Obp17, OBP17, Apis mellifera [A0A7M6UUL3]

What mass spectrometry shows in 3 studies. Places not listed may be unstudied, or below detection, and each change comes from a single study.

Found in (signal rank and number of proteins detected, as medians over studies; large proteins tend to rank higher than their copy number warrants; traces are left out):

  whole body	#380 of 1700 (1 study)
  antenna	#220 of 380 (1 study)
  venom	#270 of 450 (1 study)